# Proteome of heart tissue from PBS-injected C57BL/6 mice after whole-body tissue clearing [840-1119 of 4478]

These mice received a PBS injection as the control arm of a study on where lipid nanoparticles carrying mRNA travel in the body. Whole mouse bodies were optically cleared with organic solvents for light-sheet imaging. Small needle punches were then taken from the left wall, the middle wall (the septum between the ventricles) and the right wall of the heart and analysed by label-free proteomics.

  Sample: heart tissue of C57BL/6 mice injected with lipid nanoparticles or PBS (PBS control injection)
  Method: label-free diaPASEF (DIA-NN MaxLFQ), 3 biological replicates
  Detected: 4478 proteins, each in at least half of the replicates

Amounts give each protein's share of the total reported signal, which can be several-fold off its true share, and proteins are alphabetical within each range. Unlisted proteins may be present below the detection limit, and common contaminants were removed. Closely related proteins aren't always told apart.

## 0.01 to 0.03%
{"gene": "2210010C04Rik", "accession": "Q9CPN9", "description": "RIKEN cDNA 2210010C04 gene"}
{"gene": "Abcb7", "accession": "Q61102", "description": "Iron-sulfur clusters transporter ABCB7, mitochondrial"}
{"gene": "Abcb8", "accession": "Q9CXJ4", "description": "Mitochondrial potassium channel ATP-binding subunit"}
{"gene": "Acaca", "accession": "Q5SWU9", "description": "Acetyl-CoA carboxylase 1"}
{"gene": "Acacb", "accession": "E9Q4Z2", "description": "Acetyl-CoA carboxylase 2"}
{"gene": "Acly", "accession": "Q91V92", "description": "ATP-citrate synthase"}
{"gene": "Acp6", "accession": "Q8BP40", "description": "Lysophosphatidic acid phosphatase type 6"}
{"gene": "Adhfe1", "accession": "Q8R0N6", "description": "Hydroxyacid-oxoacid transhydrogenase, mitochondrial"}
{"gene": "Afg2a", "accession": "Q3UMC0", "description": "ATPase family gene 2 protein homolog A"}
{"gene": "Agrn", "accession": "A2ASQ1", "description": "Agrin"}
{"gene": "Aimp2", "accession": "Q8R010", "description": "Aminoacyl tRNA synthase complex-interacting multifunctional protein 2"}
{"gene": "Aldoc/Aldoa", "accession": "P05063", "description": "Fructose-bisphosphate aldolase C"}
{"gene": "Anxa3", "accession": "O35639", "description": "Annexin A3"}
{"gene": "Anxa8", "accession": "O35640", "description": "Annexin A8"}
{"gene": "Ap2a1", "accession": "P17426", "description": "AP-2 complex subunit alpha-1"}
{"gene": "Ap2a2", "accession": "P17427", "description": "AP-2 complex subunit alpha-2"}
{"gene": "Ap2b1", "accession": "Q9DBG3", "description": "AP-2 complex subunit beta"}
{"gene": "Apoh", "accession": "Q01339", "description": "Beta-2-glycoprotein 1"}
{"gene": "Arg1", "accession": "Q61176", "description": "Arginase-1"}
{"gene": "Arl3", "accession": "Q9WUL7", "description": "ADP-ribosylation factor-like protein 3"}
{"gene": "Aspn", "accession": "Q99MQ4", "description": "Asporin"}
{"gene": "Ass1", "accession": "P16460", "description": "Argininosuccinate synthase"}
{"gene": "Bdh1", "accession": "Q80XN0", "description": "D-beta-hydroxybutyrate dehydrogenase, mitochondrial"}
{"gene": "Bhmt", "accession": "O35490", "description": "Betaine--homocysteine S-methyltransferase 1"}
{"gene": "Bpifa2", "accession": "P07743", "description": "BPI fold-containing family A member 2"}
{"gene": "Bst2", "accession": "Q8R2Q8", "description": "Bone marrow stromal antigen 2"}
{"gene": "Cab39l", "accession": "Q9DB16", "description": "Calcium-binding protein 39-like"}
{"gene": "Camk2a", "accession": "P11798", "description": "Calcium/calmodulin-dependent protein kinase type II subunit alpha"}
{"gene": "Cand1", "accession": "Q6ZQ38", "description": "Cullin-associated NEDD8-dissociated protein 1"}
{"gene": "Canx", "accession": "P35564", "description": "Calnexin"}
{"gene": "Capns1", "accession": "O88456", "description": "Calpain small subunit 1"}
{"gene": "Cdk5", "accession": "P49615", "description": "Cyclin-dependent kinase 5"}
{"gene": "Cenpv", "accession": "Q9CXS4", "description": "Centromere protein V"}
{"gene": "Chchd6", "accession": "Q91VN4", "description": "MICOS complex subunit Mic25"}
{"gene": "Chmp1b1/Chmp1b2", "accession": "Q99LU0", "description": "Charged multivesicular body protein 1B1"}
{"gene": "Chp1", "accession": "P61022", "description": "Calcineurin B homologous protein 1"}
{"gene": "Cisd3", "accession": "B1AR13", "description": "CDGSH iron-sulfur domain-containing protein 3, mitochondrial"}
{"gene": "Ckap4", "accession": "Q8BMK4", "description": "Cytoskeleton-associated protein 4"}
{"gene": "Ckmt1", "accession": "P30275", "description": "Creatine kinase U-type, mitochondrial"}
{"gene": "Clic1", "accession": "Q9Z1Q5", "description": "Chloride intracellular channel protein 1"}
{"gene": "Clip1", "accession": "Q922J3", "description": "CAP-Gly domain-containing linker protein 1"}
{"gene": "Cluh", "accession": "Q5SW19", "description": "Clustered mitochondria protein homolog"}
{"gene": "Cmpk1", "accession": "Q9DBP5", "description": "UMP-CMP kinase"}
{"gene": "Copg1", "accession": "Q9QZE5", "description": "Coatomer subunit gamma-1"}
{"gene": "Coq5", "accession": "Q9CXI0", "description": "2-methoxy-6-polyprenyl-1,4-benzoquinol methylase, mitochondrial"}
{"gene": "Coro6", "accession": "Q920M5", "description": "Coronin-6"}
{"gene": "Cox6a2", "accession": "P43023", "description": "Cytochrome c oxidase subunit 6A2, mitochondrial"}
{"gene": "Cox7a1", "accession": "P56392", "description": "Cytochrome c oxidase subunit 7A1, mitochondrial"}
{"gene": "Cpt1a", "accession": "P97742", "description": "Carnitine O-palmitoyltransferase 1, liver isoform"}
{"gene": "Cse1l", "accession": "Q9ERK4", "description": "Exportin-2"}
{"gene": "Csl", "accession": "Q80X68", "description": "Citrate synthase"}
{"gene": "Ctnnd1", "accession": "P30999", "description": "Catenin delta-1"}
{"gene": "Cul3", "accession": "Q9JLV5", "description": "Cullin-3"}
{"gene": "Dad1", "accession": "P61804", "description": "Dolichyl-diphosphooligosaccharide--protein glycosyltransferase subunit DAD1"}
{"gene": "Dag1", "accession": "Q62165", "description": "Dystroglycan 1"}
{"gene": "Dcaf11", "accession": "Q91VU6", "description": "DDB1- and CUL4-associated factor 11"}
{"gene": "Ddb1", "accession": "Q3U1J4", "description": "DNA damage-binding protein 1"}
{"gene": "Ddx1", "accession": "Q91VR5", "description": "ATP-dependent RNA helicase DDX1"}
{"gene": "Ddx39a/Ddx39b", "accession": "Q8VDW0", "description": "ATP-dependent RNA helicase DDX39A"}
{"gene": "Ddx39b", "accession": "Q9Z1N5", "description": "Spliceosome RNA helicase Ddx39b"}
{"gene": "Ddx5", "accession": "Q61656", "description": "Probable ATP-dependent RNA helicase DDX5"}
{"gene": "Dhrs11", "accession": "Q3U0B3", "description": "Dehydrogenase/reductase SDR family member 11"}
{"gene": "Dhrs7", "accession": "Q9CXR1", "description": "Dehydrogenase/reductase SDR family member 7"}
{"gene": "Dnajb4", "accession": "Q9D832", "description": "DnaJ homolog subfamily B member 4"}
{"gene": "Dnajb6", "accession": "O54946", "description": "DnaJ homolog subfamily B member 6"}
{"gene": "Dnajc8", "accession": "Q6NZB0", "description": "DnaJ homolog subfamily C member 8"}
{"gene": "Dnm2", "accession": "P39054", "description": "Dynamin-2"}
{"gene": "Dst", "accession": "Q91ZU6", "description": "Dystonin"}
{"gene": "Dync1li1", "accession": "Q8R1Q8", "description": "Cytoplasmic dynein 1 light intermediate chain 1"}
{"gene": "Dynll1/Dynll2", "accession": "P63168", "description": "Dynein light chain 1, cytoplasmic"}
{"gene": "Eif3a", "accession": "P23116", "description": "Eukaryotic translation initiation factor 3 subunit A"}
{"gene": "Eif3f", "accession": "Q9DCH4", "description": "Eukaryotic translation initiation factor 3 subunit F"}
{"gene": "Eif3h", "accession": "Q91WK2", "description": "Eukaryotic translation initiation factor 3 subunit H"}
{"gene": "Eif3l", "accession": "Q8QZY1", "description": "Eukaryotic translation initiation factor 3 subunit L"}
{"gene": "Eif4a3", "accession": "Q91VC3", "description": "Eukaryotic initiation factor 4A-III"}
{"gene": "Eif4e", "accession": "P63073", "description": "Eukaryotic translation initiation factor 4E"}
{"gene": "Eif4g2", "accession": "Q62448", "description": "Eukaryotic translation initiation factor 4 gamma 2"}
{"gene": "Emc2", "accession": "Q9CRD2", "description": "ER membrane protein complex subunit 2"}
{"gene": "Eml1", "accession": "Q05BC3", "description": "Echinoderm microtubule-associated protein-like 1"}
{"gene": "Eml2", "accession": "Q7TNG5", "description": "Echinoderm microtubule-associated protein-like 2"}
{"gene": "Eprs1", "accession": "Q8CGC7", "description": "Bifunctional glutamate/proline--tRNA ligase"}
{"gene": "Erc1", "accession": "Q99MI1", "description": "ELKS/Rab6-interacting/CAST family member 1"}
{"gene": "Eri3", "accession": "Q8C460", "description": "ERI1 exoribonuclease 3"}
{"gene": "Ezr", "accession": "P26040", "description": "Ezrin"}
{"gene": "Fis1", "accession": "Q9CQ92", "description": "Mitochondrial fission 1 protein"}
{"gene": "Flnb", "accession": "Q80X90", "description": "Filamin-B"}
{"gene": "Fmod", "accession": "P50608", "description": "Fibromodulin"}
{"gene": "Fscn1", "accession": "Q61553", "description": "Fascin"}
{"gene": "Fth1", "accession": "P09528", "description": "Ferritin heavy chain"}
{"gene": "Fus", "accession": "P56959", "description": "RNA-binding protein FUS"}
{"gene": "Ghitm", "accession": "Q91VC9", "description": "Growth hormone-inducible transmembrane protein"}
{"gene": "Gpx1", "accession": "P11352", "description": "Glutathione peroxidase 1"}
{"gene": "Gpx3", "accession": "P46412", "description": "Glutathione peroxidase 3"}
{"gene": "Gsta4", "accession": "P24472", "description": "Glutathione S-transferase A4"}
{"gene": "Hdgfl2", "accession": "Q3UMU9", "description": "Hepatoma-derived growth factor-related protein 2"}
{"gene": "Hdlbp", "accession": "Q8VDJ3", "description": "Vigilin"}
{"gene": "Hmga1", "accession": "P17095", "description": "High mobility group protein HMG-I/HMG-Y"}
{"gene": "Hmgb3", "accession": "O54879", "description": "High mobility group protein B3"}
{"gene": "Hnrnpa3", "accession": "Q8BG05", "description": "Heterogeneous nuclear ribonucleoprotein A3"}
{"gene": "Hnrnpc", "accession": "Q9Z204", "description": "Heterogeneous nuclear ribonucleoproteins C1/C2"}
{"gene": "Hnrnph1", "accession": "O35737", "description": "Heterogeneous nuclear ribonucleoprotein H"}
{"gene": "Hspa12b", "accession": "Q9CZJ2", "description": "Heat shock 70 kDa protein 12B"}
{"gene": "Iba57", "accession": "Q8CAK1", "description": "Iron-sulfur cluster assembly factor IBA57, mitochondrial"}
{"gene": "Igfbp7", "accession": "Q61581", "description": "Insulin-like growth factor-binding protein 7"}
{"gene": "Inpp5e", "accession": "Q9JII1", "description": "Phosphatidylinositol polyphosphate 5-phosphatase type IV"}
{"gene": "Ipo7", "accession": "Q9EPL8", "description": "Importin-7"}
{"gene": "Isca2", "accession": "Q9DCB8", "description": "Iron-sulfur cluster assembly 2 homolog, mitochondrial"}
{"gene": "Isg15", "accession": "Q64339", "description": "Ubiquitin-like protein ISG15"}
{"gene": "Kars1", "accession": "Q99MN1", "description": "Lysine--tRNA ligase"}
{"gene": "Khdrbs1", "accession": "Q60749", "description": "KH domain-containing, RNA-binding, signal transduction-associated protein 1"}
{"gene": "Klc2", "accession": "O88448", "description": "Kinesin light chain 2"}
{"gene": "Krt8", "accession": "P11679", "description": "Keratin, type II cytoskeletal 8"}
{"gene": "L2hgdh", "accession": "Q91YP0", "description": "L-2-hydroxyglutarate dehydrogenase, mitochondrial"}
{"gene": "Lars2", "accession": "Q8VDC0", "description": "Probable leucine--tRNA ligase, mitochondrial"}
{"gene": "Lcmt1", "accession": "A2RTH5", "description": "Leucine carboxyl methyltransferase 1"}
{"gene": "Limch1", "accession": "Q3UH68", "description": "LIM and calponin homology domains-containing protein 1"}
{"gene": "Lta4h", "accession": "P24527", "description": "Leukotriene A-4 hydrolase"}
{"gene": "Lyrm4", "accession": "Q8K215", "description": "LYR motif-containing protein 4"}
{"gene": "Lyrm7", "accession": "Q9DA03", "description": "Complex III assembly factor LYRM7"}
{"gene": "Macroh2a1", "accession": "Q9QZQ8", "description": "Core histone macro-H2A.1"}
{"gene": "Mapk1", "accession": "P63085", "description": "Mitogen-activated protein kinase 1"}
{"gene": "Mapk14", "accession": "P47811", "description": "Mitogen-activated protein kinase 14"}
{"gene": "Mapre2", "accession": "Q8R001", "description": "Microtubule-associated protein RP/EB family member 2"}
{"gene": "Marchf5", "accession": "Q3KNM2", "description": "E3 ubiquitin-protein ligase MARCHF5"}
{"gene": "Mars2", "accession": "Q499X9", "description": "Methionine--tRNA ligase, mitochondrial"}
{"gene": "Mdp1", "accession": "Q9D967", "description": "Magnesium-dependent phosphatase 1"}
{"gene": "Mfap2", "accession": "P55002", "description": "Microfibrillar-associated protein 2"}
{"gene": "Mgll", "accession": "O35678", "description": "Monoglyceride lipase"}
{"gene": "Mgst1", "accession": "Q91VS7", "description": "Microsomal glutathione S-transferase 1"}
{"gene": "Mid1", "accession": "O70583", "description": "E3 ubiquitin-protein ligase Midline-1"}
{"gene": "Mmaa", "accession": "Q8C7H1", "description": "Methylmalonic aciduria type A homolog, mitochondrial"}
{"gene": "Mmab", "accession": "Q9D273", "description": "Corrinoid adenosyltransferase MMAB"}
{"gene": "Mpc2", "accession": "Q9D023", "description": "Mitochondrial pyruvate carrier 2"}
{"gene": "Mpi", "accession": "Q924M7", "description": "Mannose-6-phosphate isomerase"}
{"gene": "Mrpl12", "accession": "Q9DB15", "description": "Large ribosomal subunit protein bL12m"}
{"gene": "Mrpl4", "accession": "Q9DCU6", "description": "Large ribosomal subunit protein uL4m"}
{"gene": "Mrpl45", "accession": "Q9D0Q7", "description": "Large ribosomal subunit protein mL45"}
{"gene": "Mrpl50", "accession": "Q8VDT9", "description": "Large ribosomal subunit protein mL50"}
{"gene": "Mrps2", "accession": "Q924T2", "description": "Small ribosomal subunit protein uS2m"}
{"gene": "Msra", "accession": "Q9D6Y7", "description": "Mitochondrial peptide methionine sulfoxide reductase"}
{"gene": "Msrb3", "accession": "Q8BU85", "description": "Methionine-R-sulfoxide reductase B3, mitochondrial"}
{"gene": "Mtm1", "accession": "Q9Z2C5", "description": "Myotubularin"}
{"gene": "Mtres1", "accession": "Q9CQF4", "description": "Mitochondrial transcription rescue factor 1"}
{"gene": "Myh1", "accession": "Q5SX40", "description": "Myosin-1"}
{"gene": "Myh10", "accession": "Q61879", "description": "Myosin-10"}
{"gene": "Myl11", "accession": "P97457", "description": "Myosin regulatory light chain 11"}
{"gene": "Myo1c", "accession": "Q9WTI7", "description": "Unconventional myosin-Ic"}
{"gene": "Naxd", "accession": "Q9CZ42", "description": "ATP-dependent (S)-NAD(P)H-hydrate dehydratase"}
{"gene": "Ncbp1", "accession": "Q3UYV9", "description": "Nuclear cap-binding protein subunit 1"}
{"gene": "Ndufaf7", "accession": "Q9CWG8", "description": "Protein arginine methyltransferase NDUFAF7, mitochondrial"}
{"gene": "Ndufb11", "accession": "O09111", "description": "NADH dehydrogenase [ubiquinone] 1 beta subcomplex subunit 11, mitochondrial"}
{"gene": "Nexn", "accession": "Q7TPW1", "description": "Nexilin"}
{"gene": "Nit2", "accession": "Q9JHW2", "description": "Omega-amidase NIT2"}
{"gene": "Nsf", "accession": "P46460", "description": "Vesicle-fusing ATPase"}
{"gene": "Nt5dc3", "accession": "Q3UHB1", "description": "5'-nucleotidase domain-containing protein 3"}
{"gene": "Nudt19", "accession": "P11930", "description": "Acyl-coenzyme A diphosphatase NUDT19"}
{"gene": "Pacsin3", "accession": "Q99JB8", "description": "Protein kinase C and casein kinase II substrate protein 3"}
{"gene": "Parva", "accession": "Q9EPC1", "description": "Alpha-parvin"}
{"gene": "Parvb", "accession": "Q9ES46", "description": "Beta-parvin"}
{"gene": "Pc", "accession": "Q05920", "description": "Pyruvate carboxylase, mitochondrial"}
{"gene": "Pdpr", "accession": "Q7TSQ8", "description": "Pyruvate dehydrogenase phosphatase regulatory subunit, mitochondrial"}
{"gene": "Pfkfb2", "accession": "P70265", "description": "6-phosphofructo-2-kinase/fructose-2,6-bisphosphatase 2"}
{"gene": "Phka1", "accession": "P18826", "description": "Phosphorylase b kinase regulatory subunit alpha, skeletal muscle isoform"}
{"gene": "Plin4", "accession": "O88492", "description": "Perilipin-4"}
{"gene": "Por", "accession": "P37040", "description": "NADPH--cytochrome P450 reductase"}
{"gene": "Postn", "accession": "Q62009", "description": "Periostin"}
{"gene": "Ppp1r12b", "accession": "Q8BG95", "description": "Protein phosphatase 1 regulatory subunit 12B"}
{"gene": "Ppp1r3a", "accession": "Q99MR9", "description": "Protein phosphatase 1 regulatory subunit 3A"}
{"gene": "Ppp2cb/Ppp2ca", "accession": "P62715", "description": "Serine/threonine-protein phosphatase 2A catalytic subunit beta isoform"}
{"gene": "Prkag1", "accession": "O54950", "description": "5'-AMP-activated protein kinase subunit gamma-1"}
{"gene": "Prkar1a", "accession": "Q9DBC7", "description": "cAMP-dependent protein kinase type I-alpha regulatory subunit"}
{"gene": "Prmt1", "accession": "Q9JIF0", "description": "Protein arginine N-methyltransferase 1"}
{"gene": "Prpf8", "accession": "Q99PV0", "description": "Pre-mRNA-processing-splicing factor 8"}
{"gene": "Psmc4", "accession": "P54775", "description": "26S proteasome regulatory subunit 6B"}
{"gene": "Psme1", "accession": "P97371", "description": "Proteasome activator complex subunit 1"}
{"gene": "Ptgr3", "accession": "Q8BGC4", "description": "Prostaglandin reductase-3"}
{"gene": "Ptpa", "accession": "P58389", "description": "Serine/threonine-protein phosphatase 2A activator"}
{"gene": "Purb", "accession": "O35295", "description": "Transcriptional regulator protein Pur-beta"}
{"gene": "Qars1", "accession": "Q8BML9", "description": "Glutamine--tRNA ligase"}
{"gene": "Qki", "accession": "Q9QYS9", "description": "KH domain-containing RNA-binding protein QKI"}
{"gene": "Rab14", "accession": "Q91V41", "description": "Ras-related protein Rab-14"}
{"gene": "Rab18", "accession": "P35293", "description": "Ras-related protein Rab-18"}
{"gene": "Rab6a", "accession": "P35279", "description": "Ras-related protein Rab-6A"}
{"gene": "Rars1", "accession": "Q9D0I9", "description": "Arginine--tRNA ligase, cytoplasmic"}
{"gene": "Rida", "accession": "P52760", "description": "2-iminobutanoate/2-iminopropanoate deaminase"}
{"gene": "Rock2", "accession": "P70336", "description": "Rho-associated protein kinase 2"}
{"gene": "Rpl10a", "accession": "P53026", "description": "Large ribosomal subunit protein uL1"}
{"gene": "Rpl15", "accession": "Q9CZM2", "description": "Large ribosomal subunit protein eL15"}
{"gene": "Rpl22", "accession": "P67984", "description": "Large ribosomal subunit protein eL22"}
{"gene": "Rpl36a", "accession": "P83882", "description": "Large ribosomal subunit protein eL42"}
{"gene": "Rpl37a", "accession": "P61514", "description": "Large ribosomal subunit protein eL43"}
{"gene": "Rps11", "accession": "P62281", "description": "Small ribosomal subunit protein uS17"}
{"gene": "Rps13", "accession": "P62301", "description": "Small ribosomal subunit protein uS15"}
{"gene": "Rps16", "accession": "P14131", "description": "Small ribosomal subunit protein uS9"}
{"gene": "Rps7", "accession": "P62082", "description": "Small ribosomal subunit protein eS7"}
{"gene": "Rpsa", "accession": "P14206", "description": "Small ribosomal subunit protein uS2"}
{"gene": "Rrbp1", "accession": "Q99PL5", "description": "Ribosome-binding protein 1"}
{"gene": "S100a13", "accession": "P97352", "description": "Protein S100-A13"}
{"gene": "Sec23a", "accession": "Q01405", "description": "Protein transport protein Sec23A"}
{"gene": "Septin7", "accession": "O55131", "description": "Septin-7"}
{"gene": "Septin9", "accession": "Q80UG5", "description": "Septin-9"}
{"gene": "Serpina3k", "accession": "P07759", "description": "Serine protease inhibitor A3K"}
{"gene": "Sgcg", "accession": "P82348", "description": "Gamma-sarcoglycan"}
{"gene": "Sirt3", "accession": "Q8R104", "description": "NAD-dependent protein deacetylase sirtuin-3"}
{"gene": "Slc12a7", "accession": "Q9WVL3", "description": "Solute carrier family 12 member 7"}
{"gene": "Slc44a2", "accession": "Q8BY89", "description": "Choline transporter-like protein 2"}
{"gene": "Slc4a1", "accession": "P04919", "description": "Band 3 anion transport protein"}
{"gene": "Smpd2", "accession": "O70572", "description": "Sphingomyelin phosphodiesterase 2"}
{"gene": "Snrpe", "accession": "P62305", "description": "Small nuclear ribonucleoprotein E"}
{"gene": "Snta1", "accession": "Q61234", "description": "Alpha-1-syntrophin"}
{"gene": "Sord", "accession": "Q64442", "description": "Sorbitol dehydrogenase"}
{"gene": "Speg", "accession": "Q62407", "description": "Striated muscle-specific serine/threonine-protein kinase"}
{"gene": "Spg7", "accession": "Q3ULF4", "description": "Mitochondrial inner membrane m-AAA protease component paraplegin"}
{"gene": "Spr", "accession": "Q64105", "description": "Sepiapterin reductase"}
{"gene": "Srsf7", "accession": "Q8BL97", "description": "Serine/arginine-rich splicing factor 7"}
{"gene": "Ssrp1", "accession": "Q08943", "description": "FACT complex subunit SSRP1"}
{"gene": "Stt3a", "accession": "P46978", "description": "Dolichyl-diphosphooligosaccharide--protein glycosyltransferase subunit STT3A"}
{"gene": "Suclg2", "accession": "Q9Z2I8", "description": "Succinate--CoA ligase [GDP-forming] subunit beta, mitochondrial"}
{"gene": "Supv3l1", "accession": "Q80YD1", "description": "ATP-dependent RNA helicase SUPV3L1, mitochondrial"}
{"gene": "Taco1", "accession": "Q8K0Z7", "description": "Translational activator of cytochrome c oxidase 1"}
{"gene": "Tars2", "accession": "Q3UQ84", "description": "Threonine--tRNA ligase, mitochondrial"}
{"gene": "Tbcb", "accession": "Q9D1E6", "description": "Tubulin-folding cofactor B"}
{"gene": "Tbrg4", "accession": "Q91YM4", "description": "FAST kinase domain-containing protein 4"}
{"gene": "Tha1", "accession": "Q6XPS7", "description": "L-threonine aldolase"}
{"gene": "Timm50", "accession": "Q9D880", "description": "Mitochondrial import inner membrane translocase subunit TIM50"}
{"gene": "Tinagl1", "accession": "Q99JR5", "description": "Tubulointerstitial nephritis antigen-like"}
{"gene": "Tmem201", "accession": "A2A8U2", "description": "Transmembrane protein 201"}
{"gene": "Tmlhe", "accession": "Q91ZE0", "description": "Trimethyllysine dioxygenase, mitochondrial"}
{"gene": "Tmx1", "accession": "Q8VBT0", "description": "Thioredoxin-related transmembrane protein 1"}
{"gene": "Tmx2", "accession": "Q9D710", "description": "Thioredoxin-related transmembrane protein 2"}
{"gene": "Tns1", "accession": "E9Q0S6", "description": "Tensin-1"}
{"gene": "Tnxb", "accession": "A0A5F8MPH8", "description": "Tenascin XB"}
{"gene": "Tpm3", "accession": "P21107", "description": "Tropomyosin alpha-3 chain"}
{"gene": "Tpp2", "accession": "Q64514", "description": "Tripeptidyl-peptidase 2"}
{"gene": "Tpr", "accession": "F6ZDS4", "description": "Nucleoprotein TPR"}
{"gene": "Trim54", "accession": "Q9ERP3", "description": "Tripartite motif-containing protein 54"}
{"gene": "Tsg101", "accession": "Q61187", "description": "Tumor susceptibility gene 101 protein"}
{"gene": "Txnrd2", "accession": "Q9JLT4", "description": "Thioredoxin reductase 2, mitochondrial"}
{"gene": "Uchl3", "accession": "Q9JKB1", "description": "Ubiquitin carboxyl-terminal hydrolase isozyme L3"}
{"gene": "Usp9x", "accession": "P70398", "description": "Ubiquitin carboxyl-terminal hydrolase 9X"}
{"gene": "Vps25", "accession": "Q9CQ80", "description": "Vacuolar protein-sorting-associated protein 25"}
{"gene": "Vwa5a", "accession": "Q99KC8", "description": "von Willebrand factor A domain-containing protein 5A"}
{"gene": "Wbp2", "accession": "P97765", "description": "WW domain-binding protein 2"}
{"gene": "Xpo5", "accession": "Q924C1", "description": "Exportin-5"}
{"gene": "Ywhaq", "accession": "P68254", "description": "14-3-3 protein theta"}

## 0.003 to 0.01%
{"symbol": "Actr3", "protein_id": "Q99JY9", "description": "Actin-related protein 3"}
{"symbol": "Ak4", "protein_id": "Q9WUR9", "description": "Adenylate kinase 4, mitochondrial"}
{"symbol": "Arhgap32", "protein_id": "Q811P8", "description": "Rho GTPase-activating protein 32"}
{"symbol": "As3mt", "protein_id": "Q91WU5", "description": "Arsenite methyltransferase"}
{"symbol": "Atic", "protein_id": "Q9CWJ9", "description": "Bifunctional purine biosynthesis protein ATIC"}
{"symbol": "Camk2g", "protein_id": "Q923T9", "description": "Calcium/calmodulin-dependent protein kinase type II subunit gamma"}
{"symbol": "Cars2", "protein_id": "Q8BYM8", "description": "Probable cysteine--tRNA ligase, mitochondrial"}
{"symbol": "Coasy", "protein_id": "Q9DBL7", "description": "Bifunctional coenzyme A synthase"}
{"symbol": "Cpa3", "protein_id": "P15089", "description": "Mast cell carboxypeptidase A"}
{"symbol": "Gdi1", "protein_id": "P50396", "description": "Rab GDP dissociation inhibitor alpha"}
{"symbol": "Gnai2", "protein_id": "P08752", "description": "Guanine nucleotide-binding protein G(i) subunit alpha-2"}
{"symbol": "Hdhd3", "protein_id": "Q9CYW4", "description": "Haloacid dehalogenase-like hydrolase domain-containing protein 3"}
{"symbol": "Hnrnpm", "protein_id": "Q9D0E1", "description": "Heterogeneous nuclear ribonucleoprotein M"}
{"symbol": "Igf2r", "protein_id": "Q07113", "description": "Cation-independent mannose-6-phosphate receptor"}
{"symbol": "Kyat1", "protein_id": "Q8BTY1", "description": "Kynurenine--oxoglutarate transaminase 1"}
{"symbol": "Lmo7", "protein_id": "E9PYF4", "description": "LIM domain only 7"}
{"symbol": "Lnpk", "protein_id": "Q7TQ95", "description": "Endoplasmic reticulum junction formation protein lunapark"}
{"symbol": "Magoh/Magohb", "protein_id": "P61327", "description": "Protein mago nashi homolog"}
{"symbol": "Mtap", "protein_id": "Q9CQ65", "description": "S-methyl-5'-thioadenosine phosphorylase"}
{"symbol": "Mybbp1a", "protein_id": "Q7TPV4", "description": "Myb-binding protein 1A"}
{"symbol": "Nhlrc2", "protein_id": "Q8BZW8", "description": "NHL repeat-containing protein 2"}
{"symbol": "Nol3", "protein_id": "Q9D1X0", "description": "Nucleolar protein 3"}
{"symbol": "Obsl1", "protein_id": "D3YYU8", "description": "Obscurin-like protein 1"}
{"symbol": "Otc", "protein_id": "P11725", "description": "Ornithine transcarbamylase, mitochondrial"}
{"symbol": "Pank4", "protein_id": "Q80YV4", "description": "4'-phosphopantetheine phosphatase"}
{"symbol": "Ppp1r7", "protein_id": "Q3UM45", "description": "Protein phosphatase 1 regulatory subunit 7"}
{"symbol": "Psmd8", "protein_id": "Q9CX56", "description": "26S proteasome non-ATPase regulatory subunit 8"}
{"symbol": "Rps8", "protein_id": "P62242", "description": "Small ribosomal subunit protein eS8"}
{"symbol": "Septin8", "protein_id": "Q8CHH9", "description": "Septin-8"}
{"symbol": "Slc27a1", "protein_id": "Q60714", "description": "Long-chain fatty acid transport protein 1"}
{"symbol": "Smtn", "protein_id": "Q921U8", "description": "Smoothelin"}
{"symbol": "Spta1", "protein_id": "P08032", "description": "Spectrin alpha chain, erythrocytic 1"}
{"symbol": "Svil", "protein_id": "Q8K4L3", "description": "Supervillin"}
{"symbol": "Synm", "protein_id": "Q70IV5", "description": "Synemin"}
{"symbol": "Tgfbi", "protein_id": "P82198", "description": "Transforming growth factor-beta-induced protein ig-h3"}